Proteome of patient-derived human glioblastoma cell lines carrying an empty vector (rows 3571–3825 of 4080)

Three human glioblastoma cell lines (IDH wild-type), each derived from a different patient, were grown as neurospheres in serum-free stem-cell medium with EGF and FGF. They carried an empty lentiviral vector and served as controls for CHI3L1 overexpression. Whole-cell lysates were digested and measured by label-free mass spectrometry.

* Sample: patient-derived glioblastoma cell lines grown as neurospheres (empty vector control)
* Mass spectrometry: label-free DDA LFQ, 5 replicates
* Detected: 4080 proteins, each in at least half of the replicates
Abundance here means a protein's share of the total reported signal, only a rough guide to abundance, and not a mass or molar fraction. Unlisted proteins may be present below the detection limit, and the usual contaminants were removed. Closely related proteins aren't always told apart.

| rank | gene | protein name | amount (ppm) | found in |
| --- | --- | --- | --- | --- |
| 3571 | BRK1 | Protein BRICK1 | 19 | 4/5 |
| 3572 | Q6ZSR9 | Uncharacterized protein FLJ45252 | 19 | 3/5 |
| 3573 | CC2D1A | Coiled-coil and C2 domain-containing protein 1A | 19 | 4/5 |
| 3574 | H6PD | GDH/6PGL endoplasmic bifunctional protein | 19 | 3/5 |
| 3575 | LCMT1 | Leucine carboxyl methyltransferase 1 | 19 | 4/5 |
| 3576 | COG3 | Conserved oligomeric Golgi complex subunit 3 | 19 | 5/5 |
| 3577 | WASHC3 | WASH complex subunit 3 | 19 | 4/5 |
| 3578 | TOMM34 | Mitochondrial import receptor subunit TOM34 | 19 | 4/5 |
| 3579 | ALG9 | Alpha-1,2-mannosyltransferase ALG9 | 19 | 5/5 |
| 3580 | MPDU1 | Mannose-P-dolichol utilization defect 1 protein | 19 | 5/5 |
| 3581 | TRMT1 | tRNA (guanine(26)-N(2))-dimethyltransferase | 19 | 5/5 |
| 3582 | SMAD5 | Mothers against decapentaplegic homolog 5 | 19 | 4/5 |
| 3583 | PHF14 | PHD finger protein 14 | 19 | 5/5 |
| 3584 | BSDC1 | BSD domain-containing protein 1 | 19 | 4/5 |
| 3585 | CADM1 | Cell adhesion molecule 1 | 19 | 3/5 |
| 3586 | KBTBD6 | Kelch repeat and BTB domain-containing protein 6 | 19 | 3/5 |
| 3587 | BCAM | Basal cell adhesion molecule | 19 | 3/5 |
| 3588 | ERCC6L | DNA excision repair protein ERCC-6-like | 19 | 3/5 |
| 3589 | NDRG4 | Protein NDRG4 | 19 | 4/5 |
| 3590 | ARFGEF1 | Brefeldin A-inhibited guanine nucleotide-exchange protein 1 | 19 | 5/5 |
| 3591 | ZGPAT | Zinc finger CCCH-type with G patch domain-containing protein | 19 | 5/5 |
| 3592 | PRC1 | Protein regulator of cytokinesis 1 | 19 | 3/5 |
| 3593 | NSMCE3 | Non-structural maintenance of chromosomes element 3 homolog | 19 | 4/5 |
| 3594 | RBM38/RBM24 | RNA-binding protein 38 | 19 | 3/5 |
| 3595 | FUT11 | GDP-fucose protein O-fucosyltransferase 4 | 19 | 3/5 |
| 3596 | URM1 | Ubiquitin-related modifier 1 | 19 | 4/5 |
| 3597 | MXRA7 | Matrix-remodeling-associated protein 7 | 19 | 4/5 |
| 3598 | ERMP1 | Endoplasmic reticulum metallopeptidase 1 | 19 | 4/5 |
| 3599 | ZNF622 | Cytoplasmic 60S subunit biogenesis factor ZNF622 | 19 | 5/5 |
| 3600 | PPFIBP2 | Liprin-beta-2 | 19 | 3/5 |
| 3601 | NHSL1 | NHS-like protein 1 | 19 | 3/5 |
| 3602 | CDC42BPA | Serine/threonine-protein kinase MRCK alpha | 19 | 3/5 |
| 3603 | OSBPL11 | Oxysterol-binding protein-related protein 11 | 18 | 5/5 |
| 3604 | ZNF687 | Zinc finger protein 687 | 18 | 5/5 |
| 3605 | RALGAPA1 | Ral GTPase-activating protein subunit alpha-1 | 18 | 3/5 |
| 3606 | WDR3 | WD repeat-containing protein 3 | 18 | 4/5 |
| 3607 | LIMCH1 | LIM and calponin homology domains-containing protein 1 | 18 | 4/5 |
| 3608 | PDCD2L | Programmed cell death protein 2-like | 18 | 5/5 |
| 3609 | SPRYD4 | SPRY domain-containing protein 4 | 18 | 5/5 |
| 3610 | MYL6B | Myosin light chain 6B | 18 | 3/5 |
| 3611 | MAN1A2 | Mannosyl-oligosaccharide 1,2-alpha-mannosidase IB | 18 | 4/5 |
| 3612 | EMG1 | Ribosomal RNA small subunit methyltransferase NEP1 | 18 | 3/5 |
| 3613 | VMP1 | Vacuole membrane protein 1 | 18 | 3/5 |
| 3614 | ANAPC7 | Anaphase-promoting complex subunit 7 | 18 | 4/5 |
| 3615 | EMC10 | ER membrane protein complex subunit 10 | 18 | 3/5 |
| 3616 | BMS1 | Ribosome biogenesis protein BMS1 homolog | 18 | 4/5 |
| 3617 | HLCS | Biotin--protein ligase | 18 | 4/5 |
| 3618 | YME1L1 | ATP-dependent zinc metalloprotease YME1L1 | 18 | 5/5 |
| 3619 | CCDC25 | Coiled-coil domain-containing protein 25 | 18 | 3/5 |
| 3620 | USP47 | Ubiquitin carboxyl-terminal hydrolase 47 | 18 | 5/5 |
| 3621 | EXOC7 | Exocyst complex component 7 | 18 | 3/5 |
| 3622 | MAP3K20 | Mitogen-activated protein kinase kinase kinase 20 | 18 | 3/5 |
| 3623 | COG8 | Conserved oligomeric Golgi complex subunit 8 | 18 | 4/5 |
| 3624 | NUB1 | NEDD8 ultimate buster 1 | 18 | 4/5 |
| 3625 | PDK1 | [Pyruvate dehydrogenase (acetyl-transferring)] kinase isozyme 1, mitochondrial | 18 | 3/5 |
| 3626 | LZTFL1 | Leucine zipper transcription factor-like protein 1 | 18 | 4/5 |
| 3627 | RBM7 | RNA-binding protein 7 | 18 | 5/5 |
| 3628 | MBD2 | Methyl-CpG-binding domain protein 2 | 18 | 3/5 |
| 3629 | EXTL3 | Exostosin-like 3 | 18 | 5/5 |
| 3630 | MYO5A | Unconventional myosin-Va | 18 | 5/5 |
| 3631 | APOBEC3B | DNA dC->dU-editing enzyme APOBEC-3B | 18 | 3/5 |
| 3632 | SUOX | Sulfite oxidase, mitochondrial | 18 | 4/5 |
| 3633 | BRAT1 | Integrator complex assembly factor BRAT1 | 18 | 5/5 |
| 3634 | TXNL4A | Thioredoxin-like protein 4A | 18 | 5/5 |
| 3635 | MED8 | Mediator of RNA polymerase II transcription subunit 8 | 18 | 3/5 |
| 3636 | NKRF | NF-kappa-B-repressing factor | 18 | 5/5 |
| 3637 | SLC33A1 | Acetyl-coenzyme A transporter 1 | 18 | 3/5 |
| 3638 | ZNF768 | Zinc finger protein 768 | 18 | 5/5 |
| 3639 | LRP8 | Low-density lipoprotein receptor-related protein 8 | 18 | 3/5 |
| 3640 | RABEP1 | Rab GTPase-binding effector protein 1 | 18 | 4/5 |
| 3641 | MON2 | Protein MON2 homolog | 18 | 5/5 |
| 3642 | POMK | Protein O-mannose kinase | 18 | 4/5 |
| 3643 | AGPAT4 | 1-acyl-sn-glycerol-3-phosphate acyltransferase delta | 18 | 3/5 |
| 3644 | TGFB1I1 | Transforming growth factor beta-1-induced transcript 1 protein | 18 | 5/5 |
| 3645 | GPATCH1 | G patch domain-containing protein 1 | 18 | 4/5 |
| 3646 | MIPEP | Mitochondrial intermediate peptidase | 18 | 3/5 |
| 3647 | MTMR6 | Phosphatidylinositol-3,5-bisphosphate 3-phosphatase MTMR6 | 18 | 5/5 |
| 3648 | CDC42EP4 | Cdc42 effector protein 4 | 18 | 3/5 |
| 3649 | NCAPD2 | Condensin complex subunit 1 | 17 | 3/5 |
| 3650 | NR3C1 | Glucocorticoid receptor | 17 | 5/5 |
| 3651 | FASTKD2 | FAST kinase domain-containing protein 2, mitochondrial | 17 | 4/5 |
| 3652 | RBBP6 | E3 ubiquitin-protein ligase RBBP6 | 17 | 5/5 |
| 3653 | POLRMT | DNA-directed RNA polymerase, mitochondrial | 17 | 4/5 |
| 3654 | RAB6B | Ras-related protein Rab-6B | 17 | 3/5 |
| 3655 | USP11 | Ubiquitin carboxyl-terminal hydrolase 11 | 17 | 4/5 |
| 3656 | UAP1 | UDP-N-acetylhexosamine pyrophosphorylase | 17 | 3/5 |
| 3657 | ALG5 | Dolichyl-phosphate beta-glucosyltransferase | 17 | 3/5 |
| 3658 | ZMAT4 | Zinc finger matrin-type protein 4 | 17 | 3/5 |
| 3659 | INTS6 | Integrator complex subunit 6 | 17 | 5/5 |
| 3660 | METTL1 | tRNA (guanine-N(7)-)-methyltransferase | 17 | 5/5 |
| 3661 | STAU2 | Double-stranded RNA-binding protein Staufen homolog 2 | 17 | 5/5 |
| 3662 | GPKOW | G-patch domain and KOW motifs-containing protein | 17 | 3/5 |
| 3663 | UBE2Z | Ubiquitin-conjugating enzyme E2 Z | 17 | 5/5 |
| 3664 | HAX1 | HCLS1-associated protein X-1 | 17 | 4/5 |
| 3665 | TMTC3 | Protein O-mannosyl-transferase TMTC3 | 17 | 4/5 |
| 3666 | TRIM32 | E3 ubiquitin-protein ligase TRIM32 | 17 | 4/5 |
| 3667 | ECE1 | Endothelin-converting enzyme 1 | 17 | 3/5 |
| 3668 | GRK2 | Beta-adrenergic receptor kinase 1 | 17 | 4/5 |
| 3669 | TBCC | Tubulin-specific chaperone C | 17 | 4/5 |
| 3670 | FIBP | Acidic fibroblast growth factor intracellular-binding protein | 17 | 3/5 |
| 3671 | SCAF8 | SR-related and CTD-associated factor 8 | 17 | 3/5 |
| 3672 | ARL4C | ADP-ribosylation factor-like protein 4C | 17 | 3/5 |
| 3673 | ENDOG | Endonuclease G, mitochondrial | 17 | 3/5 |
| 3674 | PIP4K2C | Phosphatidylinositol 5-phosphate 4-kinase type-2 gamma | 17 | 5/5 |
| 3675 | SLC25A40 | Mitochondrial glutathione transporter SLC25A40 | 17 | 3/5 |
| 3676 | ERBIN | Erbin | 17 | 3/5 |
| 3677 | RRM2B | Ribonucleoside-diphosphate reductase subunit M2 B | 17 | 4/5 |
| 3678 | RIOX2 | Ribosomal oxygenase 2 | 17 | 4/5 |
| 3679 | STX6 | Syntaxin-6 | 17 | 5/5 |
| 3680 | TEX10 | Testis-expressed protein 10 | 17 | 5/5 |
| 3681 | POLR1F | DNA-directed RNA polymerase I subunit RPA43 | 17 | 4/5 |
| 3682 | PDXDC1 | Pyridoxal-dependent decarboxylase domain-containing protein 1 | 17 | 3/5 |
| 3683 | CNNM3 | Metal transporter CNNM3 | 17 | 3/5 |
| 3684 | MICAL1 | [F-actin]-monooxygenase MICAL1 | 17 | 3/5 |
| 3685 | PPHLN1 | Periphilin-1 | 17 | 4/5 |
| 3686 | RAB23 | Ras-related protein Rab-23 | 17 | 3/5 |
| 3687 | VPS51 | Vacuolar protein sorting-associated protein 51 homolog | 17 | 5/5 |
| 3688 | CERS6 | Ceramide synthase 6 | 17 | 3/5 |
| 3689 | MARK1 | Serine/threonine-protein kinase MARK1 | 17 | 4/5 |
| 3690 | DIRAS1 | GTP-binding protein Di-Ras1 | 17 | 5/5 |
| 3691 | MICU2 | Calcium uptake protein 2, mitochondrial | 17 | 3/5 |
| 3692 | AKT2 | RAC-beta serine/threonine-protein kinase | 17 | 4/5 |
| 3693 | RXRB | Retinoic acid receptor RXR-beta | 17 | 4/5 |
| 3694 | LRRC57 | Leucine-rich repeat-containing protein 57 | 17 | 3/5 |
| 3695 | TCEAL4 | Transcription elongation factor A protein-like 4 | 17 | 5/5 |
| 3696 | PPP3R1 | Calcineurin subunit B type 1 | 17 | 4/5 |
| 3697 | ZNF598 | E3 ubiquitin-protein ligase ZNF598 | 17 | 4/5 |
| 3698 | POFUT2 | GDP-fucose protein O-fucosyltransferase 2 | 17 | 3/5 |
| 3699 | WDR36 | WD repeat-containing protein 36 | 17 | 5/5 |
| 3700 | L3HYPDH | Trans-3-hydroxy-L-proline dehydratase | 17 | 3/5 |
| 3701 | CORO1A | Coronin-1A | 17 | 5/5 |
| 3702 | SLC27A4 | Long-chain fatty acid transport protein 4 | 16 | 4/5 |
| 3703 | BOP1 | Ribosome biogenesis protein BOP1 | 16 | 3/5 |
| 3704 | GOLGA5 | Golgin subfamily A member 5 | 16 | 5/5 |
| 3705 | STIM1 | Stromal interaction molecule 1 | 16 | 5/5 |
| 3706 | NQO2 | Ribosyldihydronicotinamide dehydrogenase [quinone] | 16 | 3/5 |
| 3707 | CHMP7 | Charged multivesicular body protein 7 | 16 | 3/5 |
| 3708 | ZPR1 | Zinc finger protein ZPR1 | 16 | 4/5 |
| 3709 | HIP1R | Huntingtin-interacting protein 1-related protein | 16 | 4/5 |
| 3710 | ABRAXAS2 | BRISC complex subunit Abraxas 2 | 16 | 5/5 |
| 3711 | TRIM36 | E3 ubiquitin-protein ligase TRIM36 | 16 | 4/5 |
| 3712 | GLMN | Glomulin | 16 | 5/5 |
| 3713 | RBPJ | Recombining binding protein suppressor of hairless | 16 | 3/5 |
| 3714 | USP22 | Ubiquitin carboxyl-terminal hydrolase 22 | 16 | 4/5 |
| 3715 | TSEN34 | tRNA-splicing endonuclease subunit Sen34 | 16 | 4/5 |
| 3716 | EXOC8 | Exocyst complex component 8 | 16 | 4/5 |
| 3717 | STAT5B/STAT5A | Signal transducer and activator of transcription 5B | 16 | 5/5 |
| 3718 | ZNF146 | Zinc finger protein OZF | 16 | 4/5 |
| 3719 | VPS18 | Vacuolar protein sorting-associated protein 18 homolog | 16 | 5/5 |
| 3720 | TBC1D9B | TBC1 domain family member 9B | 16 | 4/5 |
| 3721 | ARHGAP5 | Rho GTPase-activating protein 5 | 16 | 5/5 |
| 3722 | PECR | Peroxisomal trans-2-enoyl-CoA reductase | 16 | 4/5 |
| 3723 | CARD19 | Caspase recruitment domain-containing protein 19 | 16 | 3/5 |
| 3724 | EPHA3 | Ephrin type-A receptor 3 | 16 | 5/5 |
| 3725 | MCAT | Malonyl-CoA-acyl carrier protein transacylase, mitochondrial | 16 | 4/5 |
| 3726 | PWP2 | Periodic tryptophan protein 2 homolog | 16 | 3/5 |
| 3727 | VCPIP1 | Deubiquitinating protein VCPIP1 | 16 | 4/5 |
| 3728 | TOP2A | DNA topoisomerase 2-alpha | 16 | 3/5 |
| 3729 | DTX3 | Probable E3 ubiquitin-protein ligase DTX3 | 16 | 3/5 |
| 3730 | DNMT3A | DNA (cytosine-5)-methyltransferase 3A | 16 | 3/5 |
| 3731 | XPO4 | Exportin-4 | 16 | 4/5 |
| 3732 | RCC1L | RCC1-like G exchanging factor-like protein | 16 | 4/5 |
| 3733 | USP13 | Ubiquitin carboxyl-terminal hydrolase 13 | 16 | 3/5 |
| 3734 | RFTN2 | Raftlin-2 | 16 | 3/5 |
| 3735 | SLC39A6 | Zinc transporter ZIP6 | 16 | 5/5 |
| 3736 | SCOC | Short coiled-coil protein | 16 | 3/5 |
| 3737 | ANKRD17 | Ankyrin repeat domain-containing protein 17 | 16 | 3/5 |
| 3738 | TBPL1 | TATA box-binding protein-like 1 | 16 | 4/5 |
| 3739 | WASH2P/WASH3P/WASHC1/… | WAS protein family homolog 2 | 16 | 4/5 |
| 3740 | TPPP | Tubulin polymerization-promoting protein | 16 | 3/5 |
| 3741 | TBC1D17 | TBC1 domain family member 17 | 16 | 4/5 |
| 3742 | LMO7 | LIM domain only protein 7 | 16 | 3/5 |
| 3743 | VPS16 | Vacuolar protein sorting-associated protein 16 homolog | 16 | 5/5 |
| 3744 | COX7A2L | Cytochrome c oxidase subunit 7A2-like, mitochondrial | 16 | 3/5 |
| 3745 | TCAF1 | TRPM8 channel-associated factor 1 | 16 | 3/5 |
| 3746 | PRORP | Mitochondrial ribonuclease P catalytic subunit | 16 | 4/5 |
| 3747 | FTSJ3 | pre-rRNA 2'-O-ribose RNA methyltransferase FTSJ3 | 16 | 4/5 |
| 3748 | UXT | Protein UXT | 16 | 3/5 |
| 3749 | EPN2 | Epsin-2 | 16 | 4/5 |
| 3750 | SORBS3 | Vinexin | 15 | 4/5 |
| 3751 | CBR4 | 3-oxoacyl-[acyl-carrier-protein] reductase | 15 | 3/5 |
| 3752 | LSG1 | Large subunit GTPase 1 homolog | 15 | 3/5 |
| 3753 | ATP1A3 | Sodium/potassium-transporting ATPase subunit alpha-3 | 15 | 3/5 |
| 3754 | CCND2 | G1/S-specific cyclin-D2 | 15 | 3/5 |
| 3755 | FNBP1L | Formin-binding protein 1-like | 15 | 4/5 |
| 3756 | CHAF1A | Chromatin assembly factor 1 subunit A | 15 | 3/5 |
| 3757 | COQ8A | Atypical kinase COQ8A, mitochondrial | 15 | 5/5 |
| 3758 | RUSF1 | RUS family member 1 | 15 | 5/5 |
| 3759 | EIF1AD | Probable RNA-binding protein EIF1AD | 15 | 4/5 |
| 3760 | TIMM17A | Mitochondrial import inner membrane translocase subunit Tim17-A | 15 | 3/5 |
| 3761 | AAMP | Angio-associated migratory cell protein | 15 | 5/5 |
| 3762 | SEPHS2 | Selenide, water dikinase 2 | 15 | 3/5 |
| 3763 | ALG13 | UDP-N-acetylglucosamine transferase subunit ALG13 | 15 | 3/5 |
| 3764 | ARMC8 | Armadillo repeat-containing protein 8 | 15 | 5/5 |
| 3765 | CASP6 | Caspase-6 | 15 | 5/5 |
| 3766 | ELP3 | Elongator complex protein 3 | 15 | 4/5 |
| 3767 | NR2F1 | COUP transcription factor 1 | 15 | 4/5 |
| 3768 | SCAF11 | Protein SCAF11 | 15 | 4/5 |
| 3769 | ARFIP2 | Arfaptin-2 | 15 | 4/5 |
| 3770 | TLK2 | Serine/threonine-protein kinase tousled-like 2 | 15 | 4/5 |
| 3771 | OS9 | Protein OS-9 | 15 | 4/5 |
| 3772 | PNPLA8 | Calcium-independent phospholipase A2-gamma | 15 | 4/5 |
| 3773 | EED | Polycomb protein EED | 15 | 3/5 |
| 3774 | GLCCI1 | Glucocorticoid-induced transcript 1 protein | 15 | 3/5 |
| 3775 | BPTF | Nucleosome-remodeling factor subunit BPTF | 15 | 4/5 |
| 3776 | ARMC6 | Armadillo repeat-containing protein 6 | 15 | 4/5 |
| 3777 | APOL2 | Apolipoprotein L2 | 15 | 4/5 |
| 3778 | RP2 | Protein XRP2 | 15 | 5/5 |
| 3779 | TMEM65 | Transmembrane protein 65 | 15 | 3/5 |
| 3780 | XPC | DNA repair protein complementing XP-C cells | 15 | 3/5 |
| 3781 | SDHAF2 | Succinate dehydrogenase assembly factor 2, mitochondrial | 15 | 3/5 |
| 3782 | HELLS | Lymphoid-specific helicase | 15 | 3/5 |
| 3783 | DOP1B | Protein DOP1B | 15 | 3/5 |
| 3784 | NEDD4 | E3 ubiquitin-protein ligase NEDD4 | 15 | 5/5 |
| 3785 | SLC1A4 | Neutral amino acid transporter A | 15 | 3/5 |
| 3786 | CDC23 | Cell division cycle protein 23 homolog | 15 | 4/5 |
| 3787 | UBR5 | E3 ubiquitin-protein ligase UBR5 | 15 | 5/5 |
| 3788 | SIRT5 | NAD-dependent protein deacylase sirtuin-5, mitochondrial | 15 | 3/5 |
| 3789 | ALDH1L2 | Mitochondrial 10-formyltetrahydrofolate dehydrogenase | 15 | 3/5 |
| 3790 | PSMG2 | Proteasome assembly chaperone 2 | 15 | 4/5 |
| 3791 | MED27 | Mediator of RNA polymerase II transcription subunit 27 | 15 | 3/5 |
| 3792 | RELCH | RAB11-binding protein RELCH | 15 | 5/5 |
| 3793 | RAB24 | Ras-related protein Rab-24 | 15 | 3/5 |
| 3794 | UEVLD | Ubiquitin-conjugating enzyme E2 variant 3 | 15 | 3/5 |
| 3795 | ITPRIP | Inositol 1,4,5-trisphosphate receptor-interacting protein | 15 | 4/5 |
| 3796 | RPAP1 | RNA polymerase II-associated protein 1 | 15 | 5/5 |
| 3797 | ALG11 | GDP-Man:Man(3)GlcNAc(2)-PP-Dol alpha-1,2-mannosyltransferase | 15 | 4/5 |
| 3798 | MAN2A1 | Alpha-mannosidase 2 | 15 | 3/5 |
| 3799 | CCDC9 | Coiled-coil domain-containing protein 9 | 15 | 5/5 |
| 3800 | FRYL | Protein furry homolog-like | 15 | 3/5 |
| 3801 | LAMA5 | Laminin subunit alpha-5 | 14 | 4/5 |
| 3802 | GTF2A2 | Transcription initiation factor IIA subunit 2 | 14 | 4/5 |
| 3803 | TMCC1 | Transmembrane and coiled-coil domains protein 1 | 14 | 3/5 |
| 3804 | WAC | WW domain-containing adapter protein with coiled-coil | 14 | 3/5 |
| 3805 | SAAL1 | Protein SAAL1 | 14 | 3/5 |
| 3806 | WDR11 | WD repeat-containing protein 11 | 14 | 4/5 |
| 3807 | GAS1 | Growth arrest-specific protein 1 | 14 | 3/5 |
| 3808 | EGLN1 | Egl nine homolog 1 | 14 | 3/5 |
| 3809 | IFT27 | Intraflagellar transport protein 27 homolog | 14 | 4/5 |
| 3810 | RPUSD2 | Pseudouridylate synthase RPUSD2 | 14 | 3/5 |
| 3811 | SLC25A17 | Peroxisomal membrane protein PMP34 | 14 | 5/5 |
| 3812 | PVR | Poliovirus receptor | 14 | 3/5 |
| 3813 | LPGAT1 | Acyl-CoA:lysophosphatidylglycerol acyltransferase 1 | 14 | 5/5 |
| 3814 | COG2 | Conserved oligomeric Golgi complex subunit 2 | 14 | 5/5 |
| 3815 | CCM2 | Cerebral cavernous malformations 2 protein | 14 | 4/5 |
| 3816 | STX17 | Syntaxin-17 | 14 | 3/5 |
| 3817 | FAR1 | Fatty acyl-CoA reductase 1 | 14 | 3/5 |
| 3818 | UBE2R2 | Ubiquitin-conjugating enzyme E2 R2 | 14 | 3/5 |
| 3819 | SRPK1 | SRSF protein kinase 1 | 14 | 3/5 |
| 3820 | NOL9 | Polynucleotide 5'-hydroxyl-kinase NOL9 | 14 | 3/5 |
| 3821 | KIF2C | Kinesin-like protein KIF2C | 14 | 3/5 |
| 3822 | MED24 | Mediator of RNA polymerase II transcription subunit 24 | 14 | 5/5 |
| 3823 | TTC17 | Tetratricopeptide repeat protein 17 | 14 | 5/5 |
| 3824 | DAP | Death-associated protein 1 | 14 | 5/5 |
| 3825 | ANAPC4 | Anaphase-promoting complex subunit 4 | 14 | 4/5 |